== Plasmodium falciparum PF3D7_0617200 Nuclear segregation protein ==

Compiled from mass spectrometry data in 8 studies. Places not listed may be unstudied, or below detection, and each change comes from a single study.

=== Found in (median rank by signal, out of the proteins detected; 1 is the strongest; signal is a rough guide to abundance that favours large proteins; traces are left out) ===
- cultured cells (Plasmodium falciparum with Homo sapiens)	#150 of 2500 (1 study)
- cultured cells	#190 of 3500 (3 studies, 140 to 470)
- gametocytes	#350 of 4300 (1 study)
- asexual blood stage (Plasmodium falciparum with Homo sapiens)	#660 of 5900 (1 study)
- stage V gametocytes	#1000 of 2300 (1 study)

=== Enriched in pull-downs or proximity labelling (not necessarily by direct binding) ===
- PF3D7_0306100-GFP pull-down vs control beads — GFP-trap pull-downs from nuclear extract of mixed-stage asexual Plasmodium falciparum 3D7 parasites — 2.1× (n=4)
- PF3D7_1451200-GFP pull-down vs control beads — GFP-trap pull-downs from nuclear extract of mixed-stage asexual Plasmodium falciparum 3D7 parasites — 2.1× (n=4)
- PfAP2-P-3HA pull-down vs control pull-down — anti-HA immunoprecipitates from Plasmodium falciparum DiCre clone II3 parasites in human erythrocytes at 16 h post-invasion — 2.8× (n=3)